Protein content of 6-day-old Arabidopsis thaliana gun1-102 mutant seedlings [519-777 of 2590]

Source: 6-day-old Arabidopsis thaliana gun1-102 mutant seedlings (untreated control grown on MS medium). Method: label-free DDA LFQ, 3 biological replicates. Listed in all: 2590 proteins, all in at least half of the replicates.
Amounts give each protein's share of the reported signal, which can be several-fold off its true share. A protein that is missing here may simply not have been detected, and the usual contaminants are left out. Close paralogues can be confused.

Gene	Name	Abundance (ppm)
TIF3C1	Eukaryotic translation initiation factor 3 subunit C	400
OSCA3.1	Hyperosmolality-gated Ca2+ permeable channel 3.1	390
RPL32A	Large ribosomal subunit protein eL32z	390
SAP1	Eukaryotic aspartyl protease family protein	390
T22E16.70	2-oxoglutarate dehydrogenase, mitochondrial	390
PHS1	Alpha-glucan phosphorylase 1	390
CPN10	10 kDa chaperonin, mitochondrial	390
EMB1241	GrpE protein homolog	390
CYP73A5	Trans-cinnamate 4-monooxygenase	390
AT2S4	2S seed storage protein 4	380
EIF4A1	Eukaryotic initiation factor 4A-1	380
LOX1	Linoleate 9S-lipoxygenase 1	380
PSBR	Photosystem II 10 kDa polypeptide, chloroplastic	380
TIF3B1	Eukaryotic translation initiation factor 3 subunit B	380
RD21A	Cysteine proteinase RD21A	380
AATP2	ADP,ATP carrier protein 2, chloroplastic	380
BTR1	Protein BTR1	380
UP3	Stress-response A/B barrel domain-containing protein UP3	380
LPD2	Dihydrolipoyl dehydrogenase 2, chloroplastic	380
EMB1467	NADH dehydrogenase [ubiquinone] iron-sulfur protein 1, mitochondrial	380
GPX2	Probable glutathione peroxidase 2	380
THA8	Protein THYLAKOID ASSEMBLY 8, chloroplastic	370
RPN3A	26S proteasome non-ATPase regulatory subunit 3 homolog A	370
AXX17_At2g41430	(thale cress) hypothetical protein	370
ABCG36	ABC transporter G family member 36	370
SAP2	Eukaryotic aspartyl protease family protein	370
RPL21E/RPL21A	Large ribosomal subunit protein eL21x/eL21w	370
FDH1	Formate dehydrogenase, chloroplastic/mitochondrial	370
CP33	RNA-binding protein CP33, chloroplastic	370
PRXIIB	Peroxiredoxin-2B	370
TIP1-1	Aquaporin TIP1-1	360
PICC	Early endosome antigen	360
ACLA-1	ATP-citrate synthase alpha chain protein 1	360
CRB	12S seed storage protein CRB	360
DHAD	Dihydroxy-acid dehydratase, chloroplastic	360
EMB3003	Dihydrolipoyllysine-residue acetyltransferase component 5 of pyruvate dehydrogenase complex, chloroplastic	360
TOC75-3	Protein TOC75-3, chloroplastic	360
PSAH1/PSAH2	Photosystem I reaction center subunit VI-1, chloroplastic	360
PAB2	Polyadenylate-binding protein 2	360
RPN5A	26S proteasome non-ATPase regulatory subunit 12 homolog A	350
PKP2	Plastidial pyruvate kinase 2	350
PRXIIF	Peroxiredoxin-2F, mitochondrial	350
ACC1	Acetyl-CoA carboxylase 1	350
At1g78830	EP1-like glycoprotein 2	350
At2g21870	Probable ATP synthase 24 kDa subunit, mitochondrial	350
SDH1-1	Succinate dehydrogenase [ubiquinone] flavoprotein subunit 1, mitochondrial	350
At3g02730	Thioredoxin F1, chloroplastic	350
PDH2	Pyruvate dehydrogenase E1 component subunit beta-1, mitochondrial	350
CCT2	T-complex protein 1 subunit beta	350
At3g11710	Lysine--tRNA ligase, cytoplasmic	350
NAD7	NADH dehydrogenase [ubiquinone] iron-sulfur protein 2	350
PSAT1	Phosphoserine aminotransferase 1, chloroplastic	340
RPL7AB	Large ribosomal subunit protein eL8y	340
At5g47030	ATP synthase subunit delta', mitochondrial	340
SQD1	UDP-sulfoquinovose synthase, chloroplastic	340
SFGH	S-formylglutathione hydrolase	340
PIP2-7	Aquaporin PIP2-7	340
At2g45300	3-phosphoshikimate 1-carboxyvinyltransferase, chloroplastic	340
AED3	Aspartyl protease AED3	340
MTHFR2	Methylenetetrahydrofolate reductase (NADH) 2	340
GLN1-2	Glutamine synthetase cytosolic isozyme 1-2	340
MDAR2	Monodehydroascorbate reductase 2	340
RPN6	26S proteasome non-ATPase regulatory subunit 11 homolog	340
BGLC1	Beta-D-glucan exohydrolase-like protein	340
At3g05900	Neurofilament protein-like protein	340
NDPK2	Nucleoside diphosphate kinase II, chloroplastic	340
UXS3	UDP-glucuronic acid decarboxylase 3	340
At1g24360	3-oxoacyl-[acyl-carrier-protein] reductase, chloroplastic	340
At5g27670	Probable histone H2A.5	340
At3g58140	Phenylalanine--tRNA ligase, chloroplastic/mitochondrial	340
SYNC1	Asparagine--tRNA ligase, cytoplasmic 1	340
BFRUCT3	Acid beta-fructofuranosidase 3, vacuolar	340
RPL36C	Large ribosomal subunit protein eL36x	340
DRP2B	Dynamin-2B	330
HCF244	Protein HIGH CHLOROPHYLL FLUORESCENCE PHENOTYPE 244, chloroplastic	330
PAP3	Probable plastid-lipid-associated protein 3, chloroplastic	330
THRRS	Threonine--tRNA ligase, mitochondrial 1	330
BXL7	Probable beta-D-xylosidase 7	330
RPS7C	Small ribosomal subunit protein eS7x	330
TSB1/TSB2	Tryptophan synthase beta chain 1, chloroplastic	330
PER57	Peroxidase 57	330
PSB27-1	Photosystem II repair protein PSB27-H1, chloroplastic	330
At1g70730	Probable phosphoglucomutase, cytoplasmic 2	330
EMB1027	Arginine--tRNA ligase, chloroplastic/mitochondrial	330
RPN7	26S proteasome non-ATPase regulatory subunit 6 homolog	330
NTR2	Thioredoxin reductase 2	330
ATHA2-1	F17A17.37 protein	330
F15H11.2	At1g70770	330
At4g10480	Nascent polypeptide-associated complex subunit alpha-like protein 4	330
PAF1	Proteasome subunit alpha type-1-A	330
At2g33210	Chaperonin CPN60-like 1, mitochondrial	330
RPS3AA	Small ribosomal subunit protein eS1z	330
NADP-ME2	NADP-dependent malic enzyme 2	320
At4g10320	Isoleucine--tRNA ligase, cytoplasmic	320
rpl2-A	Large ribosomal subunit protein uL2cz/uL2cy	320
DRP1A	Phragmoplastin DRP1A	320
STIC2	Nucleoid-associated protein At2g24020, chloroplastic	320
RPN2A	26S proteasome non-ATPase regulatory subunit 1 homolog A	320
VHA-G1	V-type proton ATPase subunit G1	320
RABA1C/RABA1F	Ras-related protein RABA1c	320
KPNB1	Importin subunit beta-1	320
PIP1-1	Aquaporin PIP1-1	320
WIN1	Acetylornithine aminotransferase, chloroplastic/mitochondrial	320
At1g04040	At1g04040/F21M11_2	320
BCAT3	Branched-chain-amino-acid aminotransferase 3, chloroplastic	320
TUBB5	Tubulin beta-5 chain	320
GLYR1	Glyoxylate/succinic semialdehyde reductase 1	320
CCT5	T-complex protein 1 subunit epsilon	310
At3g24170	Glutathione reductase, cytosolic	310
NIT3	Nitrilase 3	310
PDIL1-4	Protein disulfide isomerase-like 1-4	310
ISPH	4-hydroxy-3-methylbut-2-enyl diphosphate reductase, chloroplastic	310
PCK1	Phosphoenolpyruvate carboxykinase (ATP) 1	310
PAG1	Proteasome subunit alpha type-3	310
ATX1	Copper transport protein ATX1	310
ACO2	Aconitate hydratase 2, mitochondrial	310
JAL35	Jacalin-related lectin 35	310
RPS24A	Small ribosomal subunit protein eS24z	310
MLP43	MLP-like protein 43	310
TL29	Thylakoid lumenal 29 kDa protein, chloroplastic	310
PER34	Peroxidase 34	310
PURA	Adenylosuccinate synthetase, chloroplastic	310
BXL1	Beta-D-xylosidase 1	300
CAD4	Cinnamyl alcohol dehydrogenase 4	300
At4g31340	Uncharacterized protein AT4g31340	300
PHB2	Prohibitin-2, mitochondrial	300
TMN9	Transmembrane 9 superfamily member 9	300
GSTF6	Glutathione S-transferase F6	300
PBF1	Proteasome subunit beta type-1	300
RGP2	UDP-arabinopyranose mutase 2	300
VAMP721	Vesicle-associated membrane protein 721	300
DOX1	Alpha-dioxygenase 1	300
ALDH2C4	Aldehyde dehydrogenase family 2 member C4	300
FDH	3-ketoacyl-CoA synthase 10	300
BGLU44	Beta-glucosidase 44	300
At3g62120	Proline--tRNA ligase, cytoplasmic	300
TIF3I1	Eukaryotic translation initiation factor 3 subunit I	290
At5g27470	Serine--tRNA ligase, cytoplasmic	290
RPS3B	Small ribosomal subunit protein uS3y	290
At1g33590	Leucine-rich repeat (LRR) family protein	290
PAC1	Proteasome subunit alpha type-4-A	290
GSA1	Glutamate-1-semialdehyde 2,1-aminomutase 1, chloroplastic	290
EMB3147	EMBRYO DEFECTIVE 3147	290
SBT1.7	Subtilisin-like protease SBT1.7	290
At1g16080	Nuclear protein	290
NMT2	Phosphoethanolamine N-methyltransferase 2	290
VTE3	2-methyl-6-phytyl-1,4-hydroquinone methyltransferase, chloroplastic	290
RPT3	26S proteasome regulatory subunit 6B homolog	290
SBP1	Selenium-binding protein 1	290
EIF2	protein-synthesizing GTPase	290
At5g52840	Probable NADH dehydrogenase [ubiquinone] 1 alpha subcomplex subunit 5, mitochondrial	290
PP2AA1	Serine/threonine-protein phosphatase 2A 65 kDa regulatory subunit A alpha isoform	280
accD	Acetyl-coenzyme A carboxylase carboxyl transferase subunit beta, chloroplastic	280
GLDP2	Glycine dehydrogenase (decarboxylating) 2, mitochondrial	280
PDIL1-2	Protein disulfide isomerase-like 1-2	280
GAD2	Glutamate decarboxylase 2	280
At1g14810	aspartate-semialdehyde dehydrogenase	280
RPL35AB	Large ribosomal subunit protein eL33z	280
CCH	Copper transport protein CCH	280
rpl16	Large ribosomal subunit protein uL16c	280
TPT	Triose phosphate/phosphate translocator TPT, chloroplastic	280
LYSA2	Diaminopimelate decarboxylase 2, chloroplastic	280
CRT1	Calreticulin-1	280
FAB2	Stearoyl-[acyl-carrier-protein] 9-desaturase 7, chloroplastic	280
PUMP1	Mitochondrial uncoupling protein 1	270
IDH5	Isocitrate dehydrogenase [NAD] catalytic subunit 5, mitochondrial	270
PMM	Phosphomannomutase	270
PER12	Peroxidase 12	270
PAE7	Pectin acetylesterase 7	270
CBBY	CBBY-like protein	270
At2g27730	Uncharacterized protein At2g27730, mitochondrial	270
At4g13780	Methionine--tRNA ligase, cytoplasmic	270
RPT4B	26S proteasome regulatory subunit S10B homolog B	270
GAMMACA2	Gamma carbonic anhydrase 2, mitochondrial	270
At1g29670	GDSL esterase/lipase At1g29670	270
CML13	Probable calcium-binding protein CML13	270
At5g55070	Dihydrolipoyllysine-residue succinyltransferase component of 2-oxoglutarate dehydrogenase complex 1, mitochondrial	270
AKHSDH1	Bifunctional aspartokinase/homoserine dehydrogenase 1, chloroplastic	270
GLL22	GDSL esterase/lipase 22	270
RPL21	Large ribosomal subunit protein bL21c	270
DHS1	Phospho-2-dehydro-3-deoxyheptonate aldolase 1, chloroplastic	270
REC2	Protein REDUCED CHLOROPLAST COVERAGE 2	270
AXX17_At3g08520	Importin N-terminal domain-containing protein	270
At4g22670	FAM10 family protein At4g22670	270
At2g44640	Expressed protein	270
XTH7	Probable xyloglucan endotransglucosylase/hydrolase protein 7	270
PAP8	Probable plastid-lipid-associated protein 8, chloroplastic	270
ENO1	Enolase 1, chloroplastic	270
At1g73230	Nascent polypeptide-associated complex subunit beta	270
DHQS	3-dehydroquinate synthase, chloroplastic	260
MSR4	Peptide methionine sulfoxide reductase A4, chloroplastic	260
RPS7A	Small ribosomal subunit protein eS7z	260
NOP56	Nucleolar protein 56	260
NAP1;1	Nucleosome assembly protein 1;1	260
GLYK	D-glycerate 3-kinase, chloroplastic	260
OST48	Dolichyl-diphosphooligosaccharide--protein glycosyltransferase 48 kDa subunit	260
NAA15	N-terminal acetyltransferase A complex auxiliary subunit NAA15	260
GEP	Probable glutamyl endopeptidase, chloroplastic	260
FIB1	rRNA 2'-O-methyltransferase fibrillarin 1	260
DPE2	4-alpha-glucanotransferase DPE2	260
RPS12C	Small ribosomal subunit protein eS12y	260
CBR1	NADH--cytochrome b5 reductase 1	260
GAPCP1	Glyceraldehyde-3-phosphate dehydrogenase GAPCP1, chloroplastic	260
At3g26450	Major latex protein, putative	260
At2g21250	NAD(P)-linked oxidoreductase superfamily protein	260
ALDH3F1	Aldehyde dehydrogenase family 3 member F1	260
ECR	Very-long-chain enoyl-CoA reductase	250
IMPA2	Importin subunit alpha-2	250
IPP2	Isopentenyl-diphosphate Delta-isomerase II, chloroplastic	250
ASNAP2	Alpha-soluble NSF attachment protein 2	250
CLPR4	ATP-dependent Clp protease proteolytic subunit-related protein 4, chloroplastic	250
FQR1	NAD(P)H dehydrogenase (quinone) FQR1	250
rps12-A	Small ribosomal subunit protein uS12cz/uS12cy	250
TIF3F1	Eukaryotic translation initiation factor 3 subunit F	250
PNSL5	Photosynthetic NDH subunit of lumenal location 5, chloroplastic	250
SYT1	Synaptotagmin-1	250
AGP31	Non-classical arabinogalactan protein 31	250
NUDT3	Nudix hydrolase 3	250
AMC4	Metacaspase-4	250
UMK3	UMP-CMP kinase 3	250
PAB4	Polyadenylate-binding protein 4	250
At5g13850	Nascent polypeptide-associated complex subunit alpha-like protein 3	250
At1g67280	Probable lactoylglutathione lyase, chloroplastic	250
IAR4	Pyruvate dehydrogenase E1 component subunit alpha-2, mitochondrial	250
PMDH1	Malate dehydrogenase 1, peroxisomal	250
At5g39570	Uncharacterized protein At5g39570	250
APA1	Aspartic proteinase A1	250
ILA	Protein ILITYHIA	250
YMF19	ATP synthase protein YMF19	250
RPL29	Large ribosomal subunit protein uL29c	240
At5g08530	NADH dehydrogenase [ubiquinone] flavoprotein 1, mitochondrial	240
SSU1	3-isopropylmalate dehydratase small subunit 1	240
At2g40290	Eukaryotic translation initiation factor 2 subunit alpha homolog	240
MLP28	MLP-like protein 28	240
RPS10B	Small ribosomal subunit protein eS10y	240
At1g17220	Translation initiation factor IF-2, chloroplastic	240
NIA2	Nitrate reductase [NADH] 2	240
RPT6B	26S proteasome regulatory subunit 8 homolog B	240
HEME1	Uroporphyrinogen decarboxylase 1, chloroplastic	240
LACS4	Long chain acyl-CoA synthetase 4	240
At4g38220	Aminoacylase-1	240
VHA-d2	V-type proton ATPase subunit d2	240
UPP	Uracil phosphoribosyltransferase, chloroplastic	240
RACK1B	Small ribosomal subunit protein RACK1y	240
At3g61260	Uncharacterized protein At3g61260	240
CLPC2	Chaperone protein ClpC2, chloroplastic	240
RIQ1	Wiskott-aldrich syndrome family protein, putative (DUF1118)	240
MFP1	MAR-binding filament-like protein 1	240
CPN10-2	10 kDa chaperonin 2, chloroplastic	240
PGIC	Glucose-6-phosphate isomerase, cytosolic	240
HPR2	Glyoxylate/hydroxypyruvate reductase A HPR2	230
RABC1	Ras-related protein RABC1	230
F4JY76	Eukaryotic translation initiation factor 3 subunit L	230
AIM1	Peroxisomal fatty acid beta-oxidation multifunctional protein AIM1	230
MET1	Protein MET1, chloroplastic	230
HSP70-4	Heat shock 70 kDa protein 4	230
YCF54	Protein YCF54, chloroplastic	230
DIT1	Dicarboxylate transporter 1, chloroplastic	230
RPL14A	Large ribosomal subunit protein eL14z	230